## Proteome of Saccharomyces cerevisiae BY4741 whole-cell lysate grown at 21 °C (rows 1–256 of 1537)

Wild-type laboratory yeast (strain BY4741) was grown in rich glucose medium (YEPD) at 21 °C and harvested during exponential growth. Cells were ground frozen in a Triton X-100 lysis buffer, and the lysate was cleared by centrifugation. Proteins were digested with trypsin alone and identified by multidimensional (MudPIT) liquid chromatography–mass spectrometry. These trypsin-only digests are the untreated reference arm of a limited-proteolysis study, which probes protein conformation by brief proteinase K exposure.

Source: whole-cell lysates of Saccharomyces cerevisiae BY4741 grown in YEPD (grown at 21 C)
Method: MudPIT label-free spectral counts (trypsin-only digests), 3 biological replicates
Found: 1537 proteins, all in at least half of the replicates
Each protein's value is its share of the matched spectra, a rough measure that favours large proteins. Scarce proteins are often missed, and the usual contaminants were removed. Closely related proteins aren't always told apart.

gene,name,share (ppm),found in
ENO2,Enolase 2,57000,3/3
TDH3,Glyceraldehyde-3-phosphate dehydrogenase 3,45000,3/3
PGK1,Phosphoglycerate kinase,25000,3/3
SSA2,Heat shock protein SSA2,21000,3/3
SSB1,Ribosome-associated molecular chaperone SSB1,19000,3/3
PDC1,Pyruvate decarboxylase isozyme 1,18000,3/3
TDH2,Glyceraldehyde-3-phosphate dehydrogenase 2,16000,3/3
CDC19,Pyruvate kinase 1,16000,3/3
ADH1,Alcohol dehydrogenase 1,16000,3/3
FBA1,Fructose-bisphosphate aldolase,14000,3/3
EFT1,Elongation factor 2,14000,3/3
RPP2A,Large ribosomal subunit protein P2A,12000,3/3
TPI1,Triosephosphate isomerase,12000,3/3
TEF1,Elongation factor 1-alpha,11000,3/3
HSC82,ATP-dependent molecular chaperone HSC82,9700,3/3
GPP1,Glycerol-1-phosphate phosphohydrolase 1,9500,3/3
YEF3,Elongation factor 3A,8200,3/3
GPM1,Phosphoglycerate mutase 1,7900,3/3
EFB1,Elongation factor 1-beta,5900,3/3
PGI1,Glucose-6-phosphate isomerase,5800,3/3
SSZ1,Ribosome-associated complex subunit SSZ1,5800,3/3
SSE1,Heat shock protein homolog SSE1,5700,3/3
HXK2,Hexokinase-2,5700,3/3
RPS5,Small ribosomal subunit protein uS7,5600,3/3
RPS19B/RPS19A,Small ribosomal subunit protein eS19B,4900,3/3
EGD1,Nascent polypeptide-associated complex subunit beta-1,4200,3/3
SSC1,"Import motor subunit, mitochondrial",4200,3/3
RPL12A,Large ribosomal subunit protein uL11A,4200,3/3
RPL8B,Large ribosomal subunit protein eL8B,4100,3/3
FAS2,Fatty acid synthase subunit alpha,4100,3/3
ALD6,"Magnesium-activated aldehyde dehydrogenase, cytosolic",4100,3/3
IPP1,Inorganic pyrophosphatase,4000,3/3
ILV5,"Ketol-acid reductoisomerase, mitochondrial",4000,3/3
GND1,"6-phosphogluconate dehydrogenase, decarboxylating 1",4000,3/3
TEF4,Elongation factor 1-gamma 2,4000,3/3
ASC1,Small ribosomal subunit protein RACK1,3900,3/3
FAS1,Fatty acid synthase subunit beta,3900,3/3
OYE2,NADPH dehydrogenase 2,3800,3/3
ACT1,Actin,3600,3/3
RPL5,Large ribosomal subunit protein uL18,3600,3/3
RPS12,Small ribosomal subunit protein eS12,3600,3/3
PMA1,Plasma membrane ATPase 1,3500,3/3
RNR4,Ribonucleoside-diphosphate reductase small chain 2,3400,3/3
NSR1,Nuclear localization sequence-binding protein,3400,3/3
TDH1,Glyceraldehyde-3-phosphate dehydrogenase 1,3400,3/3
TKL1,Transketolase 1,3200,3/3
PAB1,"Polyadenylate-binding protein, cytoplasmic and nuclear",3200,3/3
ADK1,Adenylate kinase,3200,3/3
VMA1,V-type proton ATPase catalytic subunit A,3100,3/3
HYP2,Eukaryotic translation initiation factor 5A-1,3000,3/3
ATP2,"ATP synthase subunit beta, mitochondrial",3000,3/3
PSA1,Mannose-1-phosphate guanyltransferase,3000,3/3
ENO1,Enolase 1,2900,3/3
RPS28B/RPS28A,Small ribosomal subunit protein eS28B,2900,3/3
RPP0,Large ribosomal subunit protein uL10,2800,3/3
RPS15,Small ribosomal subunit protein uS19,2800,3/3
GAS1,"1,3-beta-glucanosyltransferase GAS1",2800,3/3
FPR1,FK506-binding protein 1,2700,3/3
VMA2,V-type proton ATPase subunit B,2700,3/3
ILS1,"Isoleucine--tRNA ligase, cytoplasmic",2700,3/3
RPS6A,Small ribosomal subunit protein eS6A,2600,3/3
CDC48,Cell division control protein 48,2600,3/3
RPS3,Small ribosomal subunit protein uS3,2600,3/3
CDC60,"Leucine--tRNA ligase, cytoplasmic",2500,3/3
KAP123,Importin subunit beta-4,2500,3/3
TIF1,ATP-dependent RNA helicase eIF4A,2500,3/3
SCP160,Protein SCP160,2500,3/3
NOP58,Nucleolar protein 58,2400,3/3
UBA1,Ubiquitin-activating enzyme E1 1,2400,3/3
RPL4A,Large ribosomal subunit protein uL4A,2400,3/3
RPS7A,Small ribosomal subunit protein eS7A,2400,3/3
VMA10,V-type proton ATPase subunit G,2400,3/3
GRS1,"Glycine--tRNA ligase 1, mitochondrial",2400,3/3
CYS4,Cystathionine beta-synthase,2300,3/3
TSA1,Peroxiredoxin TSA1,2300,3/3
GUS1,"Glutamate--tRNA ligase, cytoplasmic",2200,3/3
RPL7A,Large ribosomal subunit protein uL30A,2200,3/3
ZUO1,Zuotin,2200,3/3
ADE13,Adenylosuccinate lyase,2200,3/3
VAS1,"Valine--tRNA ligase, mitochondrial",2200,3/3
RPL1A,Large ribosomal subunit protein uL1A,2200,3/3
BFR1,Nuclear segregation protein BFR1,2200,3/3
RPP1A,Large ribosomal subunit protein P1A,2100,3/3
RPS1B,Small ribosomal subunit protein eS1B,2100,3/3
TAL1,Transaldolase,2000,3/3
PFK1,ATP-dependent 6-phosphofructokinase subunit alpha,2000,3/3
HSP60,"Heat shock protein 60, mitochondrial",2000,3/3
RPS4A,Small ribosomal subunit protein eS4A,2000,3/3
SES1,"Serine--tRNA ligase, cytoplasmic",2000,3/3
RPL2A,Large ribosomal subunit protein uL2A,1900,3/3
URA2,Multifunctional protein URA2,1900,3/3
HOM6,Homoserine dehydrogenase,1900,3/3
GUA1,GMP synthase [glutamine-hydrolyzing],1900,3/3
HXK1,Hexokinase-1,1900,3/3
TY1B-ER1/TY1B-JR2/TY1B-ML2/…,Transposon Ty1-ER1 Gag-Pol polyprotein,1800,2/3
CPR1,Peptidyl-prolyl cis-trans isomerase,1800,3/3
THR4,Threonine synthase,1800,3/3
RPL3,Large ribosomal subunit protein uL3,1800,3/3
RPS10A,Small ribosomal subunit protein eS10A,1700,3/3
YHB1,Flavohemoprotein,1700,3/3
ACO1,"Aconitate hydratase, mitochondrial",1700,3/3
TYS1,"Tyrosine--tRNA ligase, cytoplasmic",1600,3/3
NPL3,Serine/arginine (SR)-type shuttling mRNA binding protein NPL3,1600,3/3
DUG1,Cys-Gly metallodipeptidase DUG1,1600,3/3
RPS21B,Small ribosomal subunit protein eS21B,1600,3/3
CYS3,Cystathionine gamma-lyase,1600,3/3
VMA4,V-type proton ATPase subunit E,1500,3/3
PFK2,ATP-dependent 6-phosphofructokinase subunit beta,1500,3/3
ATP1,"ATP synthase subunit alpha, mitochondrial",1500,3/3
ACC1,Acetyl-CoA carboxylase,1500,3/3
SAM1,S-adenosylmethionine synthase 1,1500,3/3
KAR2,Endoplasmic reticulum chaperone BiP,1500,3/3
ADE57,"Bifunctional purine biosynthetic protein ADE5,7",1500,3/3
PET9,"ADP,ATP carrier protein 2",1500,3/3
STM1,Suppressor protein STM1,1500,3/3
URA1,Dihydroorotate dehydrogenase (fumarate),1400,3/3
SUB2,ATP-dependent RNA helicase SUB2,1400,3/3
RPL30,Large ribosomal subunit protein eL30,1400,3/3
RPL19A,Large ribosomal subunit protein eL19A,1400,3/3
MET6,5-methyltetrahydropteroyltriglutamate--homocysteine methyltransferase,1400,3/3
PDI1,Protein disulfide-isomerase,1400,3/3
SAH1,Adenosylhomocysteinase,1400,3/3
OLA1,Obg-like ATPase 1,1400,3/3
ALA1,"Alanine--tRNA ligase, mitochondrial",1400,3/3
NEW1,[NU+] prion formation protein 1,1400,3/3
RPL10,Large ribosomal subunit protein uL16,1400,3/3
RPL25,Large ribosomal subunit protein uL23,1400,3/3
RPS16A,Small ribosomal subunit protein uS9A,1400,3/3
ILV3,"Dihydroxy-acid dehydratase, mitochondrial",1400,3/3
MES1,"Methionine--tRNA ligase, cytoplasmic",1400,3/3
RPP2B,Large ribosomal subunit protein P2B,1300,3/3
TOM70,Mitochondrial import receptor subunit TOM70,1300,3/3
ARC1,tRNA-aminoacylation cofactor ARC1,1300,3/3
TRP5,Tryptophan synthase,1300,3/3
LIA1,Deoxyhypusine hydroxylase,1300,3/3
APE3,Aminopeptidase Y,1300,3/3
DED1,ATP-dependent RNA helicase DED1,1300,3/3
NP_010628.3,arginine--tRNA ligase,1300,3/3
RPG1,Eukaryotic translation initiation factor 3 subunit A,1300,3/3
NOP56,Nucleolar protein 56,1300,3/3
CHC1,Clathrin heavy chain,1200,3/3
ADE17,Bifunctional purine biosynthesis protein ADE17,1200,3/3
ASN1,Asparagine synthetase [glutamine-hydrolyzing] 1,1200,3/3
ARF1,ADP-ribosylation factor 1,1200,3/3
BMH2,Protein BMH2,1200,3/3
RPS2,Small ribosomal subunit protein uS5,1200,3/3
CLU1,Clustered mitochondria protein 1,1200,3/3
STI1,Heat shock protein STI1,1200,3/3
ADO1,Adenosine kinase,1200,3/3
HTB1,Histone H2B.1,1200,2/3
RPL35A,Large ribosomal subunit protein uL29A,1200,3/3
GCN1,eIF-2-alpha kinase activator GCN1,1200,3/3
THS1,"Threonine--tRNA ligase, cytoplasmic",1200,3/3
SHM2,"Serine hydroxymethyltransferase, cytosolic",1200,3/3
RPS17B/RPS17A,Small ribosomal subunit protein eS17B,1200,3/3
RPS24B,Small ribosomal subunit protein eS24B,1200,3/3
TMA19,Translationally-controlled tumor protein homolog,1200,3/3
URA7,CTP synthase 1,1200,3/3
SSA1,Heat shock protein SSA1,1200,3/3
SAR1,Small COPII coat GTPase SAR1,1200,3/3
RPS7B,Small ribosomal subunit protein eS7B,1100,3/3
ARO8,Aromatic/aminoadipate aminotransferase 1,1100,3/3
ARO2,Chorismate synthase ARO2,1100,3/3
SRO9,RNA-binding protein SRO9,1100,3/3
RRP5,rRNA biogenesis protein RRP5,1100,3/3
TIF3,Eukaryotic translation initiation factor 4B,1100,3/3
RPL9A,Large ribosomal subunit protein uL6A,1100,3/3
ERG20,Farnesyl pyrophosphate synthase,1100,3/3
RPL13A,Large ribosomal subunit protein eL13A,1100,2/3
ASN2,Asparagine synthetase [glutamine-hydrolyzing] 2,1100,3/3
KRS1,"Lysine--tRNA ligase, cytoplasmic",1100,3/3
HTA2/HTA1,Histone H2A.2,1100,3/3
PMI40,Mannose-6-phosphate isomerase,1100,3/3
RPL4B,Large ribosomal subunit protein uL4B,1100,3/3
VMA5,V-type proton ATPase subunit C,1000,3/3
RPL26B,Large ribosomal subunit protein uL24B,1000,3/3
TPM1,Tropomyosin-1,1000,3/3
RPS0A,Small ribosomal subunit protein uS2A,1000,3/3
RPL14A,Large ribosomal subunit protein eL14A,1000,2/3
YHR020W,Putative proline--tRNA ligase YHR020W,1000,3/3
GLN4,Glutamine--tRNA ligase,1000,3/3
RPL32,Large ribosomal subunit protein eL32,1000,3/3
YDJ1,Mitochondrial protein import protein MAS5,1000,3/3
RPS20,Small ribosomal subunit protein uS10,1000,3/3
RPL40B,Ubiquitin-ribosomal protein eL40B fusion protein,990,3/3
TCP1,T-complex protein 1 subunit alpha,990,3/3
FRD1,Fumarate reductase 1,990,3/3
PRT1,Eukaryotic translation initiation factor 3 subunit B,990,3/3
YNL208W,Uncharacterized protein YNL208W,990,3/3
RPS8B,Small ribosomal subunit protein eS8B,980,3/3
ERG10,Acetyl-CoA acetyltransferase,970,3/3
NTF2,Nuclear transport factor 2,970,3/3
LEU1,3-isopropylmalate dehydratase,970,3/3
RPL23B,Large ribosomal subunit protein uL14B,970,3/3
ERG13,Hydroxymethylglutaryl-CoA synthase,960,3/3
TRR1,Thioredoxin reductase 1,960,3/3
RPL38,Large ribosomal subunit protein eL38,940,3/3
RPL20B,Large ribosomal subunit protein eL20B,940,3/3
AHP1,Peroxiredoxin AHP1,910,3/3
NP_013953.1,oxidoreductase,910,3/3
ARO4,"Phospho-2-dehydro-3-deoxyheptonate aldolase, tyrosine-inhibited",900,3/3
DPS1,"Aspartate--tRNA ligase, cytoplasmic",900,3/3
RPL18A,Large ribosomal subunit protein eL18A,900,3/3
VPS1,Vacuolar protein sorting-associated protein 1,900,3/3
RPS21A,Small ribosomal subunit protein eS21A,880,3/3
SBP1,Single-stranded nucleic acid-binding protein,870,3/3
FKS1,"1,3-beta-glucan synthase component FKS1",870,3/3
POR1,Non-selective voltage-gated ion channel 1,870,3/3
ABP1,Actin-binding protein,870,3/3
RPS9B/RPS9A,Small ribosomal subunit protein uS4B,860,3/3
RPS18B,Small ribosomal subunit protein uS13B,850,3/3
ACS2,Acetyl-coenzyme A synthetase 2,840,3/3
NIP1,Eukaryotic translation initiation factor 3 subunit C,840,3/3
RPS22A/RPS22B,Small ribosomal subunit protein uS8A,830,3/3
RPL31A,Large ribosomal subunit protein eL31A,830,3/3
EGD2,Nascent polypeptide-associated complex subunit alpha,820,3/3
SGT2,Small glutamine-rich tetratricopeptide repeat-containing protein 2,820,3/3
FUM1,"Fumarate hydratase, mitochondrial",810,3/3
HHF1,Histone H4,810,3/3
LYS21,"Homocitrate synthase, mitochondrial",800,3/3
ADE6,Phosphoribosylformylglycinamidine synthase,790,3/3
YRB1,Ran-specific GTPase-activating protein 1,790,3/3
FRS2,Phenylalanine--tRNA ligase alpha subunit,790,3/3
SNU13,13 kDa ribonucleoprotein-associated protein,780,3/3
GVP36,Protein GVP36,770,3/3
RPS11A,Small ribosomal subunit protein uS17A,770,3/3
RPL15A,Large ribosomal subunit protein eL15A,770,3/3
SUI2,Eukaryotic translation initiation factor 2 subunit alpha,770,3/3
HIS4,Histidine biosynthesis trifunctional protein,770,3/3
GDH1,NADP-specific glutamate dehydrogenase 1,770,3/3
CCT2,T-complex protein 1 subunit beta,770,3/3
TIF4631,Eukaryotic initiation factor 4F subunit p150,770,3/3
UGP1,UTP--glucose-1-phosphate uridylyltransferase,760,3/3
ERG6,Sterol 24-C-methyltransferase ERG6,760,3/3
TIF34,Eukaryotic translation initiation factor 3 subunit I,750,3/3
PRC1,Carboxypeptidase Y,750,2/3
ABF2,"ARS-binding factor 2, mitochondrial",740,3/3
HSP104,Heat shock protein 104,740,3/3
RPL16B,Large ribosomal subunit protein uL13B,740,3/3
YDL124W,NADPH-dependent alpha-keto amide reductase,740,3/3
IMD3,Inosine-5'-monophosphate dehydrogenase 3,740,3/3
RPS25A/RPS25B,Small ribosomal subunit protein eS25A,730,3/3
LPD1,"Dihydrolipoyl dehydrogenase, mitochondrial",720,3/3
NUG1,Nuclear GTP-binding protein NUG1,720,3/3
RPL11B/RPL11A,Large ribosomal subunit protein uL5B,720,3/3
RPS14A/RPS14B,Small ribosomal subunit protein uS11A,720,3/3
BAT1,"Branched-chain-amino-acid aminotransferase, mitochondrial",720,3/3
FUN12,Eukaryotic translation initiation factor 5B,720,3/3
PIL1,Sphingolipid long chain base-responsive protein PIL1,710,3/3
DED81,"Asparagine--tRNA ligase, cytoplasmic",700,3/3
ILV2,"Acetolactate synthase catalytic subunit, mitochondrial",700,3/3
TCB3,Tricalbin-3,700,3/3
VPH1,"V-type proton ATPase subunit a, vacuolar isoform",700,3/3
RPL17B,Large ribosomal subunit protein uL22B,700,3/3
GLK1,Glucokinase-1,690,3/3
RNR2,Ribonucleoside-diphosphate reductase small chain 1,690,3/3

Glycolytic and fermentative enzymes lead the list, including enolase ENO2, GAPDH TDH3, PGK1, pyruvate decarboxylase PDC1 and alcohol dehydrogenase ADH1, as expected for yeast fermenting glucose. Translation elongation factors and ribosome-associated chaperones such as SSB1, SSZ1 and the nascent-chain complex subunit EGD1 also rank high. Because the lysate was cleared by centrifugation, insoluble material such as cell-wall proteins, and some membrane proteins, is likely under-represented.